**PG 44:10**

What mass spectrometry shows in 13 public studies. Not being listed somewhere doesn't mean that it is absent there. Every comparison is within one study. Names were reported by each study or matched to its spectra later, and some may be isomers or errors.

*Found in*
* liver (Mus musculus)	3 studies
* kidney (Mus musculus)	2 studies
* retina (Mus musculus)	2 studies
* sciatic nerve (Mus musculus)	2 studies
* Huh-7 Lok cells (Homo sapiens)	1 study
* GSC 8-11 cells (Homo sapiens)	1 study
* BT-549 cells (Homo sapiens)	1 study
* prostate (Homo sapiens)	1 study
* blood plasma (Mus musculus)	1 study
* dorsal root ganglion (Mus musculus)	1 study
* distal colon (Rattus norvegicus)	1 study
* colon (Rattus norvegicus)	1 study
* intestinal neoplasm (Rattus norvegicus)	1 study

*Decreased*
* human BT-549 breast cancer cells | eleostearic acid (25 µM, 8 h) vs vehicle, both with ACSL1 siRNA | 3.6-fold (n=3)
* colon of rats | fish oil vs control | 2-fold (n=3)
* distal colon of rats | fish oil vs no fish oil, without tumor | 4.1-fold (n=3)
* distal colon of rats | fish oil vs no fish oil, with tumor | 2.8-fold (n=3)
* liver of pregnant mice at gestational day 17 | LPS (24 h) vs vehicle | 2.2-fold (n=6)